**Interleukin-18 (Il18) in Mus musculus**

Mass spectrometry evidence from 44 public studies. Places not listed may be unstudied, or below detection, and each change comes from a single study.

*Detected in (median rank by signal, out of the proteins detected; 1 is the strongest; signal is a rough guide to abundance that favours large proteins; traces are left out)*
- alveolar macrophages — no. 880 of 4000 (1 study)
- astrocytes — no. 2100 of 6200 (1 study)
- jejunum — no. 2300 of 7600 (2 studies, 1700 to 2900)
- paw skin — no. 2600 of 6900 (2 studies, 1300 to 3800)
- saliva — no. 1800 of 2700 (1 study)
- cortex — no. 2900 of 6700 (1 study)
- splenic red pulp macrophages — no. 3300 of 6400 (1 study)
- liver — no. 4000 of 8600 (5 studies, 2300 to 5700)
- colon epithelial cells — no. 3800 of 7700 (1 study)
- colon — no. 4300 of 9400 (2 studies, 3600 to 5000)
- spleen — no. 3900 of 7800 (8 studies, middle half 3500 to 4500)
- hippocampus — no. 3900 of 6800 (3 studies, 3100 to 5200)
- microglia — no. 4200 of 6700 (4 studies, 3700 to 5000)
- intestine — no. 4800 of 8000 (1 study)
- cerebral cortex — no. 4600 of 7100 (4 studies, 4200 to 5300)
- intestinal epithelial cells — no. 4800 of 7300 (1 study)
- stomach — no. 5100 of 7700 (3 studies, 4100 to 5300)
- spinal cord stem cell cultures — no. 5100 of 7700 (1 study)
- forebrain — no. 5300 of 7600 (1 study)
- IMG microglial cells — no. 5700 of 8100 (1 study)
- spinal cord macrophages — no. 5800 of 8400 (1 study)
- thalamus — no. 6000 of 8800 (1 study)

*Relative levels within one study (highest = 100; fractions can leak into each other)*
- small intestine 100, spleen 53, stomach 38, bone marrow 31, down to large intestine 26
- paw skin 100, dorsal spinal cord 7

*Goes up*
- LPS (10 ng/ml, 24 h) vs untreated — bone marrow-derived macrophages differentiated in vitro with M-CSF from C57BL/6J mice — 2.8× (n=4)
- LPS (100 ng/ml, 24 h) vs untrained — macrophages differentiated in culture from mouse Hoxb8 progenitors with M-CSF — 2.3× (n=4)
- IFN-γ and LPS (24 h) vs untreated — mouse RAW264.7 macrophage cell line — 4.4× (n=3, technical repeats)
- LPS vs untreated, in ROSA control knockout cells — RAW264.7-Dox-Cas9 mouse macrophage cells with Cas9 induced by doxycycline — 4.1× (n=3)

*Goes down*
- Compound 27 Elovl1 inhibitor (7 days) vs vehicle — membrane fraction of bone marrow cells from INR leukemic mice co-cultured with bone marrow endothelial cells — 1.8× (n=3)
- LPS plus dexamethasone vs LPS alone (24 h) — bone marrow-derived macrophages differentiated in vitro with M-CSF from C57BL/6J mice — 1.8× (n=4)
- 4 weeks vs 1 week of age — brain of C57BL/6J mice — 2.2× (n=9)
- wild-type C. rodentium-attached cells (6 dpi) vs uninfected — EpCAM+ colonic epithelial cells sorted from distal colon of C57BL/6 mice — 2× (n=3)
- CRM12 C. rodentium-attached cells (6 dpi) vs uninfected — EpCAM+ colonic epithelial cells sorted from distal colon of C57BL/6 mice — 1.9× (n=3)
- C. rodentium-attached vs non-attached cells, wild-type infection at 6 dpi — EpCAM+ colonic epithelial cells sorted from distal colon of C57BL/6 mice — 2.4× (n=3)
- C. rodentium-attached vs non-attached cells, CRM12 infection at 6 dpi — EpCAM+ colonic epithelial cells sorted from distal colon of C57BL/6 mice — 2.1× (n=3)
- Il18 knockout vs wild type, both LPS-stimulated — sorted liver recruited macrophages of mice — quantified only in WT LPS (n=2)
- 24 h 2D culture of primary hepatocytes vs whole liver — primary hepatocytes isolated from liver of adult male C57BL/6NTac mice and 2D-cultured vs liver of adult male C57BL/6NTac mice — quantified only in Liver (n=8)

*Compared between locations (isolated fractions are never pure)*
- distal vs proximal colon epithelium — Mus musculus — 3.1× higher (n=4)